## Formamidopyrimidine-DNA glycosylase (mutM), Escherichia coli [P05523]

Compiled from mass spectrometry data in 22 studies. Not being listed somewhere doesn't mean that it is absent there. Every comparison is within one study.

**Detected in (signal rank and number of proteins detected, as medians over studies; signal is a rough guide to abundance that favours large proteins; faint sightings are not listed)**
cultured cells (Escherichia coli with Escherichia virus T7) — rank 1100 of 2700 (1 study)
cultured cells — rank 1300 of 2400 (13 studies, middle half 1200 to 1600)
biofilm — rank 1500 of 2400 (1 study)

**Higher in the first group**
ssrA deletion vs wild type, both with pMW118 vector, in Escherichia coli BW25113 cultures carrying the pMW118 vector: 1.6x (n=3)
editing-deficient IleRS vs wild-type IleRS, both with clpB deletion and valine added, in Escherichia coli K-12 cells: 9.3x (n=4)
editing-deficient IleRS vs wild-type IleRS, both with clpB deletion and norvaline added, in Escherichia coli K-12 cells: 5.5x (n=4)
valine added vs no addition, editing-deficient IleRS with clpB deletion, in Escherichia coli K-12 cells: 6.6x (n=4)
norvaline added vs no addition, editing-deficient IleRS with clpB deletion, in Escherichia coli K-12 cells: 3.7x (n=4); this study has 2 more such comparisons
rpoB H526Y mutant vs wild type, in Escherichia coli MG1655 cultures grown to mid-log phase: 2.7x (n=3)
early stationary phase vs exponential phase, in Escherichia coli K-12 DH5α cells grown in M9LB medium: 1.5x (n=3)
early stationary phase vs exponential phase, in OOPS interphase (protein-RNA adducts) from UV-cross-linked Escherichia coli K-12 DH5α cells grown in M9LB medium: 1.6x (n=3)
glucose plus casamino acids vs glucose only, strain LY177, in Escherichia coli cells grown in M9 minimal medium: 1.7x (n=3)

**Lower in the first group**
miaA deletion vs wild type, in extraintestinal pathogenic Escherichia coli strain UTI89 grown in LB to mid-log phase: 1.6x (n=3)

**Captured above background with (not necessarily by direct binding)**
RpoB-SPA pull-down vs untagged K12 mock pull-down, in anti-FLAG pull-downs from Escherichia coli K12 lysate with TEV elution: quantified only in RpoB bait (n=3, technical repeats)